**Polar metabolite changes in tibialis anterior muscle of mdx/mTR dystrophic mice**

mdx/mTR mice combine loss of dystrophin (the mdx mutation) with loss of the telomerase RNA component. The resulting short telomeres limit muscle regeneration and give a severe, Duchenne-like dystrophy. Polar metabolites in tibialis anterior muscle of these mice were compared with wild type by hydrophilic interaction chromatography-mass spectrometry in negative ion mode.

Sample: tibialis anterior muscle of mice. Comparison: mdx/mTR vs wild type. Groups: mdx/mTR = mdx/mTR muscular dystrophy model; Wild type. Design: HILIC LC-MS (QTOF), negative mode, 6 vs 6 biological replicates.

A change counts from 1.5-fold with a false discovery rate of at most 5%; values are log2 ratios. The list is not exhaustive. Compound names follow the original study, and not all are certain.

Of 48 compounds tested, 4 were higher and none lower in “mdx/mTR” than in “Wild type”.

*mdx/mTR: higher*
  UDP-glucuronic acid	+3.3, q=0.001
  Glucose 6-phosphate	+2.7, q=0.009
  Pantothenic acid	+1.3, q=0.01
  UDP-N-acetylglucosamine	+0.6, q=0.01

Glucose 6-phosphate is higher in dystrophic muscle, as are the nucleotide sugars UDP-glucuronic acid and UDP-N-acetylglucosamine; both are made from hexose phosphates. UDP-glucuronic acid is measured near the limit of detection, so its fold change is imprecise. Dystrophic muscle also contains inflammatory and fibrotic tissue, which may contribute to these differences.